**Homo sapiens HLA-DPB1, HLA class II histocompatibility antigen, DP beta 1 chain**

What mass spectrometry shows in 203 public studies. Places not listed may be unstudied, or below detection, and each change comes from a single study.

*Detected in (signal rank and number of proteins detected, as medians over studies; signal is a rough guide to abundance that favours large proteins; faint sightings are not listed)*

• CD8+ CAR-T cells [no. 34 of 6400 (1 study)]
• pancreatic stroma [no. 120 of 5300 (1 study)]
• HMy2.C1R cells [no. 240 of 7700 (1 study)]
• monocyte-derived dendritic cells [no. 140 of 2100 (1 study)]
• iPSC-derived microglia [no. 320 of 6500 (3 studies, 240 to 980)]
• CD4+ CAR-T cells [no. 420 of 5100 (1 study)]
• monocyte-derived mature dendritic cells (Homo sapiens with Human alphaherpesvirus 2) [no. 380 of 3900 (1 study)]
• monocyte-derived mature dendritic cells [no. 380 of 3900 (1 study)]
• LP-1 cells [no. 580 of 8100 (1 study)]
• monocyte-derived macrophages [no. 430 of 4300 (7 studies, 36 to 840)]
• monocyte-derived mature dendritic cells (Homo sapiens with Human alphaherpesvirus 1) [no. 420 of 3900 (1 study)]
• SD-1 cells [no. 530 of 5700 (1 study)]
• mature monocyte-derived dendritic cells [no. 580 of 3800 (1 study)]
• macrophages [no. 590 of 3600 (2 studies, 13 to 1200)]
• bone marrow [no. 620 of 3800 (2 studies, 210 to 1000)]
• mature monocyte-derived dendritic cells (Homo sapiens with human herpesvirus 2) [no. 640 of 3800 (1 study)]
• circulating osteoprogenitor cells [no. 590 of 2900 (1 study)]
• SeAx cells [no. 660 of 3500 (1 study)]
• mature monocyte-derived dendritic cells (Homo sapiens with human herpesvirus 1) [no. 700 of 3800 (1 study)]
• dermis [no. 570 of 2500 (2 studies, 370 to 770)]
• B-ALL cells [no. 520 of 1800 (1 study)]
• liver metastasis [no. 1000 of 7000 (1 study)]
• CD8+ T cell clones [no. 660 of 2800 (1 study)]
• bronchoalveolar lavage fluid [no. 730 of 3200 (2 studies, 660 to 790)]
• endometrium [no. 840 of 4000 (1 study)]
• thoracic aorta [no. 1100 of 6800 (1 study)]
• ME-1 cells [no. 1100 of 5800 (1 study)]
• MelJuSo cells [no. 1200 of 6700 (1 study)]
• colorectal adenoma [no. 1100 of 5200 (2 studies, 650 to 1500)]
• lung [no. 1100 of 4600 (6 studies, 290 to 2000)]
• carotid atherosclerotic plaque [no. 1000 of 4400 (1 study)]
• lung tumor [no. 1200 of 5100 (4 studies, 1100 to 2300)]
• chronic lymphocytic leukemia cells [no. 1100 of 3800 (3 studies, 720 to 1200)]
• intermediate monocytes [no. 1100 of 4100 (1 study)]
• naive B cells [no. 1000 of 3300 (2 studies, 1000 to 1100)]
• exocrine pancreas parenchyma [no. 1400 of 5900 (1 study)]
• intestine [no. 950 of 2400 (2 studies, 550 to 1300)]
• tonsil [no. 1200 of 3600 (2 studies, 990 to 1500)]
• temporal artery [no. 1300 of 4200 (1 study)]
• appendix [no. 930 of 2000 (1 study)]
• stratum corneum [no. 1200 of 3500 (1 study)]
• bile duct [no. 1400 of 4600 (1 study)]
• thyroid [no. 940 of 1900 (1 study)]
• astrocytes (Homo sapiens with Human immunodeficiency virus 1 with Severe acute respiratory syndrome coronavirus 2) [no. 1600 of 5600 (1 study)]
• olfactory bulb [no. 1300 of 3300 (1 study)]
• OPM-2 cells [no. 2000 of 8100 (1 study)]
• T cells [no. 1400 of 4000 (3 studies, 900 to 1600)]
• Ramos cells [no. 1700 of 5400 (4 studies, 1100 to 3700)]
• lung alveoli [no. 980 of 1700 (1 study)]
• CD34+ hematopoietic stem/progenitor cells [no. 2000 of 7000 (1 study)]
• iPSC-derived astrocytes (Homo sapiens with JC polyomavirus) [no. 2100 of 7600 (1 study)]
• AMO-1 cells [no. 1500 of 3900 (2 studies, 870 to 2200)]
• breast tumor [no. 1600 of 4100 (5 studies, 160 to 2600)]
• jejunal mucosa [no. 2000 of 6400 (1 study)]
• B cells [no. 1700 of 4400 (2 studies, 1100 to 2300)]
• melanoma tumor [no. 1300 of 2700 (1 study)]
• mobilized peripheral blood CD34+ cells [no. 2300 of 8300 (1 study)]
• colon goblet cells [no. 2100 of 6800 (1 study)]
• olfactory mucosa [no. 1500 of 3300 (1 study)]
• MUTZ-3 cells [no. 1700 of 4200 (1 study)]
• aortic valve [no. 1700 of 3800 (1 study)]
• oral squamous cell carcinoma [no. 1900 of 4600 (1 study)]
• colon [no. 1800 of 4400 (3 studies, 990 to 3000)]
• kidney [no. 1900 of 4500 (3 studies, 1600 to 2600)]
• pancreatic tumor [no. 2500 of 7600 (3 studies, 1800 to 4600)]
• SEM cells [no. 2600 of 8100 (1 study)]
• monocytes (Homo sapiens with Zika virus) [no. 1500 of 2800 (1 study)]
• MD55A3 cells [no. 2500 of 7700 (1 study)]
• sonicate fluid [no. 1600 of 2700 (1 study)]
• astrocytes (Homo sapiens with Severe acute respiratory syndrome coronavirus 2) [no. 2300 of 5600 (1 study)]
• vertebra bone marrow [no. 2300 of 5400 (1 study)]
• CFPAC-1 cells [no. 1500 of 2300 (1 study)]
• metastatic pancreatic ductal adenocarcinoma tumor [no. 2600 of 7000 (1 study)]
• acute myeloid leukemia cells [no. 2100 of 4300 (1 study)]
• aortic endothelial cells [no. 3000 of 8600 (1 study)]
• colon mucosa [no. 2200 of 4600 (2 studies, 1700 to 2700)]
• skull bone marrow [no. 2200 of 4300 (1 study)]
• peripheral blood leukocytes [no. 2100 of 4100 (1 study)]
• peripheral blood mononuclear cells [no. 2600 of 6100 (4 studies, 1500 to 3300)]
• monocytes [no. 1800 of 3000 (3 studies, 1200 to 2500)]
• meninges [no. 1900 of 3100 (1 study)]
• craniopharyngioma [no. 2500 of 5300 (1 study)]
• pelvis [no. 2500 of 5400 (1 study)]
• lung endothelial cells [no. 3200 of 8500 (1 study)]
• right atrial appendage [no. 2200 of 3900 (1 study)]
• AML blasts [no. 2500 of 5000 (1 study)]
• occipital artery [no. 2300 of 4200 (1 study)]
• peripheral blood leukemia cells [no. 2600 of 5500 (1 study)]
• leukemic stem/progenitor cells [no. 3100 of 7800 (1 study)]
• adrenal gland [no. 2500 of 4900 (2 studies, 1500 to 3500)]
• U-87 MG cells [no. 3100 of 7400 (1 study)]
• Burkitt lymphoma tumor [no. 2500 of 4900 (1 study)]
• HUVEC [no. 3400 of 8500 (1 study)]
• NALM-6 cells [no. 3300 of 8100 (1 study)]
• vertebra [no. 2800 of 5700 (1 study)]
• spleen [no. 2100 of 3200 (1 study)]
• ovarian tumor [no. 3200 of 7300 (3 studies, 3200 to 3800)]
• brain endothelial cells [no. 3500 of 8500 (1 study)]
• EOL-1 cells [no. 2900 of 5900 (1 study)]
• heart [no. 2500 of 4200 (1 study)]
• ileum [no. 2300 of 3500 (1 study)]
• peripheral blood AML blasts [no. 2800 of 5500 (1 study)]
• cardiac endothelial cells [no. 3500 of 8400 (1 study)]
• femoral artery [no. 2300 of 3600 (1 study)]
• pelvis bone marrow [no. 2900 of 5500 (1 study)]
• kidney endothelial cells [no. 3600 of 8500 (1 study)]
• rectal cancer [no. 2500 of 4000 (1 study)]
• OCI-AML5 cells [no. 3000 of 5900 (1 study)]
• liver [no. 2700 of 4800 (9 studies, middle half 2000 to 2900)]
• A375 cells [no. 3100 of 6200 (9 studies, middle half 1700 to 3600)]
• liver endothelial cells [no. 3600 of 8400 (1 study)]
• skull [no. 2800 of 5100 (1 study)]
• JeKo-1 cells [no. 3000 of 5500 (1 study)]
• melanoma [no. 3400 of 7300 (3 studies, 340 to 3600)]
• K029A cells [no. 3200 of 6300 (1 study)]
• lymphoma cell lines [no. 3900 of 9100 (1 study)]
• MDA-MB-231 cells [no. 3300 of 6700 (8 studies, middle half 2700 to 3600)]
• JJN-3 cells [no. 3900 of 8400 (1 study)]
• head and neck squamous cell carcinoma tumor [no. 4000 of 9200 (1 study)]
• tumor [no. 3300 of 6200 (1 study)]
• SET-2 cells [no. 3300 of 5900 (1 study)]
• TEX cells [no. 3500 of 6800 (1 study)]
• myocardium [no. 3300 of 6000 (1 study)]
• glioblastoma [no. 4000 of 8300 (2 studies, 1800 to 6200)]
• heart left ventricle [no. 3600 of 6800 (2 studies, 2300 to 4900)]
• KG-1 cells [no. 3500 of 6000 (1 study)]
• CD4+CCR6+ T cells [no. 3200 of 5000 (1 study)]
• astrocytes [no. 3400 of 5600 (1 study)]
• pleura [no. 3400 of 5500 (1 study)]
• colorectal tumor [no. 4600 of 10000 (1 study)]
• blood outgrowth endothelial cells [no. 4200 of 8300 (1 study)]
• colon organoids [no. 4000 of 7500 (1 study)]
• breast [no. 4000 of 7300 (1 study)]
• A375R cells [no. 3600 of 5600 (1 study)]
• interventricular septum [no. 3600 of 5400 (1 study)]
• medulloblastoma [no. 4100 of 7200 (1 study)]
• left atrium [no. 3500 of 5300 (1 study)]
• RS4;11 cells [no. 3800 of 5800 (1 study)]
• left ventricle [no. 3800 of 5600 (2 studies, 3500 to 4000)]
• right atrium [no. 3700 of 5300 (1 study)]
• synovial membrane [no. 4200 of 7000 (1 study)]
• kidney tubulointerstitium [no. 4200 of 6800 (1 study)]
• RC-K8 cells [no. 5000 of 7800 (1 study)]
• osteoblasts [no. 4900 of 7100 (1 study)]

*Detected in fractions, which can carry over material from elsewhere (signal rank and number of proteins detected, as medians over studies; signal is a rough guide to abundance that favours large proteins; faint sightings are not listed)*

• EBV B lymphoblastoid cells, cell surface [no. 16 of 2700 (1 study)]
• ARH-77 cells, cell surface [no. 18 of 2500 (1 study)]
• REH cells, cell surface [no. 34 of 2300 (1 study)]
• P493-6 cells, membranes [no. 43 of 2700 (1 study)]
• BJAB cells, cell surface [no. 32 of 940 (1 study)]
• B cells, cell surface (Homo sapiens with Human gammaherpesvirus 4) [no. 31 of 410 (1 study)]
• B cells, cell surface [no. 48 of 380 (1 study)]
• SUP-B15 cells, cell surface [no. 140 of 2300 (1 study)]
• B-ALL cell lines, cell surface [no. 93 of 750 (1 study)]
• RS4;11 cells, cell surface [no. 180 of 2600 (1 study)]
• TOM-1 cells, cell surface [no. 200 of 2300 (1 study)]
• AMO-1 cells, cell surface [no. 220 of 2600 (3 studies, 140 to 350)]
• RPMI 8226 cells, cell surface [no. 260 of 2400 (1 study)]
• SEM cells, cell surface [no. 260 of 2400 (1 study)]
• monocytes, cell surface [no. 140 of 500 (1 study)]
• myeloma cell lines, cell surface [no. 180 of 850 (1 study)]
• CD4+ T cells, extracellular vesicles [no. 210 of 1000 (1 study)]
• lung, extracellular vesicles [no. 300 of 1800 (1 study)]
• MM.1S cells, cell surface [no. 400 of 2900 (1 study)]
• BV-173 cells, cell surface [no. 420 of 2500 (1 study)]
• BEL-1 cells, cell surface [no. 420 of 2300 (1 study)]
• L363 cells, cell surface [no. 720 of 3000 (1 study)]
• KOPN-8 cells, cell surface [no. 630 of 2100 (1 study)]
• appendix, lysosome-enriched fraction [no. 640 of 2100 (1 study)]

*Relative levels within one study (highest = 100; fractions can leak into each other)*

• haematopoietic and lymphoid cancer cell lines 100, biliary tract cancer cell lines 33, central nervous system cancer cell lines 19, pleura cancer cell lines 18, down to soft tissue cancer cell lines 8
• EBV B lymphoblastoid cells cell surface 100, REH cells cell surface 59, SUP-B15 cells cell surface 11, TOM-1 cells cell surface 7, down to KOPN-8 cells cell surface 1
• SD-1 cells 100, MM1 cells 50, ME-1 cells 46, EOL-1 cells 24, down to RS4;11 cells 5
• stromal vascular fraction 100, white adipose tissue 39
• NOMO-1 cells 100
• fractions of MDA-MB-231 cells: motile vesicles 100, small extracellular vesicles 44, blebbisomes 28, large extracellular vesicles 19

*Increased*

• human A375 melanoma cells | TYW2 knockout vs wild type | 3.2× (n=6)
• human A375 melanoma cells | CR-1-31-B (10 nM, 36 h) vs DMSO | 4.6× (n=4)
• BRAF-inhibitor-resistant human A375R melanoma cells selected with PLX4032 | CR-1-31-B (10 nM, 36 h) vs DMSO | 2.3× (n=4)
• extracellular vesicles isolated from human amniotic fluid | term vs second trimester gestation | 3.3× (n=6)
• primary human brain astrocytes cultured from healthy cortical tissue | SARS-CoV-2 infection vs mock | 2.4× (n=3)
• primary human brain astrocytes cultured from healthy cortical tissue | HIV-1 and SARS-CoV-2 co-infection vs mock | 3.8× (n=3)
• human Calu-3 lung adenocarcinoma cells | ancestral SARS-CoV-2 (7 days) vs UV-inactivated ancestral virus | 1.9× (n=3)
• human Calu-3 lung adenocarcinoma cells | ancestral SARS-CoV-2 (7 days) vs not infected | 1.9× (n=3)
• human Calu-3 lung adenocarcinoma cells | alpha variant SARS-CoV-2 (7 days) vs not infected | 2.1× (n=3)
• cell surface-enriched proteins from primary human CD14+ monocytes cultured overnight | IFNα2a vs untreated | 1.4× (n=5)
• primary chronic lymphocytic leukemia B cells from peripheral blood of patients, cultured ex vivo | 24 h after BCR stimulation vs before stimulation | 1.7× (n=6)
• primary chronic lymphocytic leukemia B cells from peripheral blood of patients, cultured ex vivo | 48 h after BCR stimulation vs before stimulation | 1.5× (n=6)
• primary chronic lymphocytic leukemia B cells from peripheral blood of patients, cultured ex vivo | 96 h after BCR stimulation vs before stimulation | 3× (n=6)
• colorectal cancer patient-derived organoid cells expanded in culture | interferon gamma (600 ng/ml, 48 h) vs DMSO vehicle control | 4.4× (n=3)
• RIPA-soluble protein fraction of human liver tissue | severe alcohol-related hepatitis vs healthy liver | 2.8× (n=11)
• RIPA-soluble protein fraction of human liver tissue | severe alcohol-related hepatitis vs alcohol-related cirrhosis | 1.9× (n=12)
• monocyte-derived myeloid cells from healthy human blood donors vs monocytes from healthy human blood donors | M1 macrophages vs monocytes | 18× (n=3)
• monocyte-derived myeloid cells from healthy human blood donors vs monocytes from healthy human blood donors | M2 macrophages vs monocytes | 16× (n=3)
• human MD55A3 melanoma cells | IFNγ (250 U/ml, 48 h) vs untreated | 7.8× (n=2)
• human MDA-MB-231 breast cancer cells | palbociclib (7 days) vs DMSO, in serum-containing medium | 2.5× (n=2)
• human MDA-MB-231 breast cancer cells | palbociclib (7 days) vs DMSO, serum-free medium for the last 24 h | 2.8× (n=3)
• human OCI-Ly8 diffuse large B cell lymphoma cells | DOT1L inhibitor plus EZH2 inhibitor vs DMSO | 1.5× (n=4)
• formalin-fixed paraffin-embedded pancreas tissue from people | pancreatic ductal adenocarcinoma vs normal | 3× (n=9)
• full-thickness skin biopsies from leg wounds of healthy older adults | 2 days after wounding vs 1 day after wounding | 1.3× (n=14)
• full-thickness skin biopsies from leg wounds of healthy older adults | 7 days after wounding vs 1 day after wounding | 1.4× (n=14)
• human SK-MEL-2 melanoma cells | CDS2 knockout vs control sgRNA | 2.9× (n=4)

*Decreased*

• human A375 melanoma cells | BRAF inhibitor-resistant vs sensitive A375 cells | quantified only in Sensitive (n=3)
• primary B cells isolated from human peripheral blood and cultured | EBV infection (4 days) vs uninfected | 1.4× (n=3)
• primary B cells isolated from human peripheral blood and cultured | EBV infection (28 days) vs uninfected | 1.4× (n=3)
• colon tissue of patients with metastatic colorectal cancer | primary colorectal carcinoma vs normal adjacent mucosa | 2.9× (n=4)
• fresh-frozen tumour tissue from patients with liver or bile duct cancers | hepatocellular carcinoma vs intrahepatic cholangiocarcinoma on normal liver | 2.2× (n=6)
• lung tissue of non-small cell lung cancer patients | lung tumor vs normal tumor-adjacent tissue | 1.6× (n=25)
• monocyte-derived myeloid cells from healthy human blood donors | CAF-induced MDSC vs immature dendritic cells | 24× (n=3)
• sonicate fluid from arthroplasty components removed at revision surgery from people | periprosthetic joint infection vs non-infectious arthroplasty failure | 2.4× (n=24)
• in vitro stimulated primary human T cells | chronic vs acute stimulation at day 8 | 7.5× (n=3)
• PMA-differentiated human THP-1 macrophages | fucoidan (50 µg/ml) vs no fucoidan, both M1-like polarized | 2× (n=3)

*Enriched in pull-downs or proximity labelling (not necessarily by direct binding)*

• KMT2A-rearranged B-cell precursor acute lymphoblastic leukemia patient-derived xenograft cells isolated from spleens of NSG mice | surface biotinylation pull-down vs non-biotinylated control | quantified only in Biotinylated (n=11)

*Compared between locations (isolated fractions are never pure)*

• Homo sapiens | primary adipocytes vs stromal vascular fraction | 7.7× lower (n=7)
• archival FFPE triple-negative breast cancer tissue, laser-microdissected cellular neighborhoods | immune-enriched vs tumor-enriched cellular neighborhood | 14× higher (n=4)
• extracellular vesicles from human MDA-MB-231 breast cancer cells | MoVes vs small EVs | 2.3× higher (n=3)
• Homo sapiens cell surface | RS4;11 B-ALL cells vs EBV B lymphoblastoid cells | 13× lower (n=3)
• Homo sapiens | whole adipose tissue vs stromal vascular fraction | 2.6× lower (n=7)